Title: Oxysterol-binding protein (OSBPL2) in Macaca mulatta

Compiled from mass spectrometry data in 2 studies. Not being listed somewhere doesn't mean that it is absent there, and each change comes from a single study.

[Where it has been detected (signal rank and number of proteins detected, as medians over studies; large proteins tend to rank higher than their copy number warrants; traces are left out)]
spleen | #1200 of 6400 (1 study)
thymus | #1300 of 6800 (1 study)
ovary | #1600 of 4400 (1 study)
cecum | #2000 of 6500 (1 study)
hippocampus | #1900 of 5800 (1 study)
pituitary gland | #2100 of 7200 (1 study)
seminal plasma | #1100 of 1600 (1 study)
hypothalamus | #2100 of 6100 (1 study)
frontal pole | #2100 of 6000 (1 study)
ileocecum | #2100 of 5300 (1 study)
skin of back | #2200 of 5300 (1 study)
uterus | #2100 of 4800 (1 study)
femoral artery | #1900 of 3500 (1 study)
lung | #2500 of 6200 (1 study)
supramarginal gyrus | #2600 of 6200 (1 study)
thyroid gland | #2300 of 5000 (1 study)
superior temporal gyrus | #2600 of 6000 (1 study)
fallopian tube | #2700 of 6400 (1 study)
pancreas | #2600 of 5300 (1 study)
liver | #2800 of 4900 (1 study)
duodenum | #3200 of 5900 (1 study)
stomach | #3600 of 6600 (1 study)